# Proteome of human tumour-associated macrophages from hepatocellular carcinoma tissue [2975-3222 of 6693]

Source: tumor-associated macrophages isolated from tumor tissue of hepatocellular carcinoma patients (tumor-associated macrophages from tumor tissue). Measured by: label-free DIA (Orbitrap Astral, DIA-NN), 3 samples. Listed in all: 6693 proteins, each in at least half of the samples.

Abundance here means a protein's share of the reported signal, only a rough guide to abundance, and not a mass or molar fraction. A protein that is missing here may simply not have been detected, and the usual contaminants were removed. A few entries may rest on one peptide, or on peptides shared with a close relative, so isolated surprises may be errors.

Gene	Protein name	Share (ppm)	Found in
SDHAF2	Succinate dehydrogenase assembly factor 2, mitochondrial	33	3/3
RAB31	Ras-related protein Rab-31	33	3/3
TTC19	Tetratricopeptide repeat protein 19, mitochondrial	33	3/3
NDUFB7	NADH dehydrogenase [ubiquinone] 1 beta subcomplex subunit 7	33	3/3
MGAT1	Alpha-1,3-mannosyl-glycoprotein 2-beta-N-acetylglucosaminyltransferase	33	3/3
CHMP4A	Charged multivesicular body protein 4a	33	3/3
CUL5	Cullin-5	33	3/3
DDX56	Probable ATP-dependent RNA helicase DDX56	33	3/3
JUNB	Transcription factor JunB	33	3/3
TACC2	Transforming acidic coiled-coil containing protein 2	33	3/3
EI24	Etoposide-induced protein 2.4 homolog	33	3/3
EPS15L1	Epidermal growth factor receptor pathway substrate 15 like 1	33	3/3
CYRIA	CYFIP-related Rac1 interactor A	33	3/3
ITGAL	Integrin alpha-L	33	3/3
AP3B1	AP-3 complex subunit beta-1	33	3/3
BRD8	Bromodomain containing 8	33	3/3
ARHGAP25	Rho GTPase-activating protein 25	33	3/3
SH3GLB2	Endophilin-B2	33	3/3
FAHD2A	Oxaloacetate tautomerase FAHD2A, mitochondrial	33	3/3
RAB13	Ras-related protein Rab-13	33	3/3
IPO7	Importin-7	33	3/3
RSRC2	Arginine/serine-rich coiled-coil protein 2	33	3/3
FUCA2	Plasma alpha-L-fucosidase	33	3/3
DIS3L	DIS3-like exonuclease 1	33	3/3
PTK6	Protein-tyrosine kinase 6	33	3/3
CAPN1	Calpain-1 catalytic subunit	33	3/3
OSBPL8	Oxysterol-binding protein-related protein 8	33	3/3
HEXIM1	Protein HEXIM1	33	3/3
NFKB1	Nuclear factor NF-kappa-B p105 subunit	33	3/3
IGLL5	Immunoglobulin lambda-like polypeptide 5	33	3/3
MCM4	DNA replication licensing factor MCM4	33	3/3
HDAC2	Histone deacetylase 2	33	3/3
MALSU1	Mitochondrial assembly of ribosomal large subunit protein 1	33	3/3
TRIM21	E3 ubiquitin-protein ligase TRIM21	33	3/3
USF2	Upstream stimulatory factor 2	33	3/3
PPP2R2A	Serine/threonine-protein phosphatase 2A 55 kDa regulatory subunit B alpha isoform	33	3/3
CNP	2',3'-cyclic-nucleotide 3'-phosphodiesterase	33	3/3
VTI1B	Vesicle transport through interaction with t-SNAREs homolog 1B	33	3/3
SEMA7A	Semaphorin-7A	33	3/3
PFKL	ATP-dependent 6-phosphofructokinase, liver type	33	3/3
FASTKD1	FAST kinase domain-containing protein 1, mitochondrial	33	3/3
USP39	Ubiquitin carboxyl-terminal hydrolase 39	33	3/3
ELAC2	Zinc phosphodiesterase ELAC protein 2	33	3/3
ZPR1	Zinc finger protein ZPR1	33	3/3
SARS1	Serine--tRNA ligase, cytoplasmic	33	3/3
KDM2A	Lysine-specific demethylase 2A	33	3/3
DUSP3	Dual specificity protein phosphatase 3	33	3/3
LRP1	Prolow-density lipoprotein receptor-related protein 1	33	3/3
IFI35	Interferon-induced 35 kDa protein	32	3/3
BDP1	Transcription factor TFIIIB component B'' homolog	32	2/3
CDK6	Cyclin-dependent kinase 6	32	3/3
CERS2	Ceramide synthase 2	32	3/3
ASH2L	Set1/Ash2 histone methyltransferase complex subunit ASH2	32	3/3
NAA50	N-alpha-acetyltransferase 50	32	3/3
SUN2	SUN domain-containing protein 2	32	3/3
CLEC3B	Tetranectin	32	3/3
SMCHD1	Structural maintenance of chromosomes flexible hinge domain-containing protein 1	32	3/3
UBA6	Ubiquitin-like modifier-activating enzyme 6	32	3/3
RBMS1	RNA-binding motif, single-stranded-interacting protein 1	32	3/3
TBC1D23	TBC1 domain family member 23	32	3/3
QRICH1	Transcriptional regulator QRICH1	32	3/3
FLII	Protein flightless-1 homolog	32	3/3
CPNE8	Copine-8	32	3/3
PNPO	pyridoxal 5'-phosphate synthase	32	3/3
VAT1L	Synaptic vesicle membrane protein VAT-1 homolog-like	32	3/3
VAV3	Guanine nucleotide exchange factor VAV3	32	3/3
CARS1	Cysteine--tRNA ligase, cytoplasmic	32	3/3
FLOT1	Flotillin-1	32	3/3
PPP2R2D	Serine/threonine-protein phosphatase 2A 55 kDa regulatory subunit B delta isoform	32	3/3
NT5DC1	5'-nucleotidase domain-containing protein 1	32	3/3
TJAP1	Tight junction-associated protein 1	32	3/3
TGFBI	Transforming growth factor-beta-induced protein ig-h3	32	3/3
WDR89	WD repeat-containing protein 89	32	3/3
TUBB3	Tubulin beta-3 chain	32	3/3
MAGOHB	Protein mago nashi homolog 2	32	3/3
HIPK1	Homeodomain-interacting protein kinase 1	32	2/3
A2ML1	Alpha-2-macroglobulin-like protein 1	32	3/3
SPEN	Msx2-interacting protein	32	3/3
DNAH9	Dynein axonemal heavy chain 9	32	3/3
SYNGR2	Synaptogyrin-2	32	3/3
KHDC4	KH homology domain-containing protein 4	32	3/3
XPNPEP3	Xaa-Pro aminopeptidase 3	32	3/3
BRK1	Protein BRICK1	32	3/3
SSUH2	Protein SSUH2 homolog	32	3/3
TTLL12	Tubulin--tyrosine ligase-like protein 12	32	3/3
PLCB2	1-phosphatidylinositol 4,5-bisphosphate phosphodiesterase beta-2	32	3/3
SCARB1	Scavenger receptor class B member 1	32	3/3
SRP19	Signal recognition particle 19 kDa protein	32	3/3
CCDC124	Coiled-coil domain-containing protein 124	32	3/3
SCAF8	SR-related and CTD-associated factor 8	32	3/3
TFPI2	Tissue factor pathway inhibitor 2	32	3/3
RAB11FIP1	Rab11 family-interacting protein 1	32	3/3
PPIC	Peptidyl-prolyl cis-trans isomerase C	32	3/3
HSPA1L	Heat shock 70 kDa protein 1-like	32	3/3
AKNA	Microtubule organization protein AKNA	32	3/3
SMCR5	Smith-Magenis syndrome chromosomal region candidate gene 5 protein	32	3/3
LILRB4	Leukocyte immunoglobulin like receptor B4	32	3/3
NCBP1	Nuclear cap-binding protein subunit 1	32	3/3
MED25	Mediator of RNA polymerase II transcription subunit 25	32	3/3
DCTPP1	dCTP pyrophosphatase 1	32	3/3
ARL6IP5	PRA1 family protein 3	32	3/3
ZNF281	Zinc finger protein 281	32	3/3
PXN	Paxillin	31	3/3
POM121	Nuclear envelope pore membrane protein POM 121	31	3/3
ZFP92	Zinc finger protein 92 homolog	31	3/3
SMOC1	SPARC-related modular calcium-binding protein 1	31	3/3
RPAP3	RNA polymerase II-associated protein 3	31	3/3
NAE1	NEDD8-activating enzyme E1 regulatory subunit	31	3/3
IFIT3	Interferon-induced protein with tetratricopeptide repeats 3	31	3/3
ITGA2	Integrin alpha-2	31	3/3
PGK2	Phosphoglycerate kinase 2	31	3/3
BAZ1A	Bromodomain adjacent to zinc finger domain protein 1A	31	3/3
ALDH4A1	Delta-1-pyrroline-5-carboxylate dehydrogenase, mitochondrial	31	3/3
AAMP	Angio-associated migratory cell protein	31	3/3
PGP	Glycerol-3-phosphate phosphatase	31	3/3
ITFG1	T-cell immunomodulatory protein	31	3/3
GALT	Galactose-1-phosphate uridylyltransferase	31	3/3
NXT1	NTF2-related export protein 1	31	3/3
EGFL7	Epidermal growth factor-like protein 7	31	3/3
SORL1	Sortilin-related receptor	31	3/3
CUSTOS	Protein CUSTOS	31	3/3
CD9	CD9 antigen	31	3/3
MRPS33	Small ribosomal subunit protein mS33	31	3/3
PLGRKT	Plasminogen receptor (KT)	31	3/3
CAND1	Cullin-associated NEDD8-dissociated protein 1	31	3/3
EPN1	Epsin-1	31	3/3
ZNF148	Zinc finger protein 148	31	3/3
YTHDF2	YTH domain-containing family protein 2	31	3/3
HLA-G	HLA class I histocompatibility antigen, alpha chain G	31	3/3
CYB5R1	NADH-cytochrome b5 reductase 1	31	3/3
PSTPIP1	Proline-serine-threonine phosphatase-interacting protein 1	31	3/3
AIF1	Allograft inflammatory factor 1	31	3/3
MTCH2	Mitochondrial carrier homolog 2	31	3/3
COPRS	Coordinator of PRMT5 and differentiation stimulator	31	3/3
FRMD8	FERM domain-containing protein 8	31	3/3
NDUFB1	NADH dehydrogenase [ubiquinone] 1 beta subcomplex subunit 1	31	3/3
TRMT112	Multifunctional methyltransferase subunit TRM112-like protein	31	3/3
DAP	Death-associated protein 1	31	3/3
MCAT	Malonyl-CoA-acyl carrier protein transacylase, mitochondrial	31	3/3
EIF2AK2	Interferon-induced, double-stranded RNA-activated protein kinase	31	3/3
OTUD7B	OTU domain-containing protein 7B	31	3/3
TWSG1	Twisted gastrulation protein homolog 1	31	3/3
CERT1	Ceramide transfer protein	31	3/3
EXOSC4	Exosome complex component RRP41	31	3/3
DOK2	Docking protein 2	31	3/3
FLNA	Filamin-A	31	3/3
OXA1L	Mitochondrial inner membrane protein OXA1L	31	3/3
COQ7	NADPH-dependent 3-demethoxyubiquinone 3-hydroxylase, mitochondrial	31	3/3
DHX30	ATP-dependent RNA helicase DHX30	31	3/3
EHHADH	Peroxisomal bifunctional enzyme	31	3/3
ARL1	ADP-ribosylation factor-like protein 1	31	3/3
RTEL1-TNFRSF6B	Regulator of telomere elongation helicase 1	31	3/3
ZC3H15	Zinc finger CCCH domain-containing protein 15	31	3/3
STAM	Signal transducing adapter molecule 1	30	3/3
CTCF	Transcriptional repressor CTCF	30	3/3
TAPT1	Transmembrane anterior posterior transformation protein 1 homolog	30	3/3
METTL3	N(6)-adenosine-methyltransferase catalytic subunit METTL3	30	3/3
TFIP11	Tuftelin-interacting protein 11	30	3/3
OSBP	Oxysterol-binding protein 1	30	3/3
UBQLN2	Ubiquilin-2	30	3/3
RER1	Protein RER1	30	3/3
EIF3M	Eukaryotic translation initiation factor 3 subunit M	30	3/3
MAPKAPK2	MAP kinase-activated protein kinase 2	30	3/3
NRF1	Nuclear respiratory factor 1	30	3/3
SH2B2	SH2B adapter protein 2	30	3/3
NECAP2	Adaptin ear-binding coat-associated protein 2	30	3/3
JUN	Transcription factor Jun	30	3/3
PRIM1	DNA primase small subunit	30	3/3
DNAJC11	DnaJ homolog subfamily C member 11	30	3/3
RNASEH2A	Ribonuclease H2 subunit A	30	3/3
NADSYN1	Glutamine-dependent NAD(+) synthetase	30	3/3
SNX12	Sorting nexin-12	30	3/3
FDXR	NADPH:adrenodoxin oxidoreductase, mitochondrial	30	3/3
MFN2	Mitofusin-2	30	3/3
IRF2BP2	Interferon regulatory factor 2-binding protein 2	30	3/3
NUDT2	Bis(5'-nucleosyl)-tetraphosphatase [asymmetrical]	30	3/3
TIPRL	TIP41-like protein	30	3/3
DGUOK	Deoxyguanosine kinase, mitochondrial	30	3/3
CRNKL1	Crooked neck-like protein 1	30	3/3
SLC4A10	Sodium-driven chloride bicarbonate exchanger	30	3/3
ABCF1	ATP-binding cassette sub-family F member 1	30	3/3
TSSC4	U5 small nuclear ribonucleoprotein TSSC4	30	3/3
VAPB	Vesicle-associated membrane protein-associated protein B/C	30	3/3
ZBTB7A	Zinc finger and BTB domain-containing protein 7A	30	3/3
OXLD1	Oxidoreductase-like domain-containing protein 1	30	3/3
RNF40	E3 ubiquitin-protein ligase BRE1B	30	3/3
TNFAIP8	Tumor necrosis factor alpha-induced protein 8	30	3/3
CISD2	CDGSH iron-sulfur domain-containing protein 2	30	3/3
PTRH2	Peptidyl-tRNA hydrolase 2, mitochondrial	30	3/3
RNF113B	RING finger protein 113B	30	3/3
MRPS5	Small ribosomal subunit protein uS5m	30	3/3
ACSL3	Fatty acid CoA ligase Acsl3	30	3/3
ME1	NADP-dependent malic enzyme	30	3/3
MTIF3	Translation initiation factor IF-3, mitochondrial	30	3/3
TRIM33	E3 ubiquitin-protein ligase TRIM33	30	3/3
INTS14	Integrator complex subunit 14	30	3/3
RAB32	Ras-related protein Rab-32	30	3/3
ACTR6	Actin-related protein 6	30	3/3
HSBP1	Heat shock factor-binding protein 1	30	3/3
INF2	Inverted formin-2	30	3/3
TMEM70	Transmembrane protein 70, mitochondrial	30	3/3
ZNF704	Zinc finger protein 704	30	3/3
MAIP1	m-AAA protease-interacting protein 1, mitochondrial	30	3/3
ALOX5AP	Arachidonate 5-lipoxygenase-activating protein	30	3/3
NOL8	Nucleolar protein 8	30	3/3
OSGEP	tRNA N6-adenosine threonylcarbamoyltransferase	30	3/3
LARP7	La-related protein 7	30	3/3
SERPIND1	Heparin cofactor 2	30	3/3
ZC3H13	Zinc finger CCCH domain-containing protein 13	30	3/3
MAN1A1	Mannosyl-oligosaccharide 1,2-alpha-mannosidase IA	30	3/3
KALRN	Kalirin	30	3/3
HSCB	Iron-sulfur cluster co-chaperone protein HscB	30	3/3
SEC31A	Protein transport protein Sec31A	30	3/3
DHRS7	Dehydrogenase/reductase SDR family member 7	30	3/3
ETV6	Transcription factor ETV6	30	3/3
EZH2	Histone-lysine N-methyltransferase EZH2	29	3/3
SYMPK	Symplekin	29	3/3
ARL3	ADP-ribosylation factor-like protein 3	29	3/3
ATP5MGL	ATP synthase subunit g 2, mitochondrial	29	3/3
LNPEP	Leucyl-cystinyl aminopeptidase	29	3/3
MCM9	DNA helicase MCM9	29	3/3
GDAP2	Ganglioside-induced differentiation-associated protein 2	29	3/3
POLR2G	DNA-directed RNA polymerase II subunit RPB7	29	3/3
PDE12	2',5'-phosphodiesterase 12	29	3/3
FYTTD1	UAP56-interacting factor	29	3/3
PYGL	Glycogen phosphorylase, liver form	29	3/3
SDSL	Serine dehydratase-like	29	3/3
PHAX	Phosphorylated adapter RNA export protein	29	3/3
RIOX1	Ribosomal oxygenase 1	29	3/3
PTPN11	Tyrosine-protein phosphatase non-receptor type 11	29	3/3
LARP4B	La-related protein 4B	29	3/3
MYO1B	Unconventional myosin-Ib	29	3/3
H2BC20P	Putative histone H2B type 2-C	29	3/3
MINPP1	Multiple inositol polyphosphate phosphatase 1	29	3/3
TAP1	Antigen peptide transporter 1	29	3/3
ERI3	ERI1 exoribonuclease 3	29	3/3
ARRB1	Beta-arrestin-1	29	3/3
MGST1	Microsomal glutathione S-transferase 1	29	3/3
HEATR3	HEAT repeat-containing protein 3	29	3/3
UFSP2	Ufm1-specific protease 2	29	3/3
SMN1	Survival motor neuron protein	29	3/3
THYN1	Thymocyte nuclear protein 1	29	3/3
ALDH1L1	Cytosolic 10-formyltetrahydrofolate dehydrogenase	29	3/3
GCA	Grancalcin	29	3/3
VMA22	Vacuolar ATPase assembly protein VMA22	29	3/3
ISG20L2	Interferon-stimulated 20 kDa exonuclease-like 2	29	3/3
RHOB	Rho-related GTP-binding protein RhoB	29	3/3
RFC4	Replication factor C subunit 4	29	3/3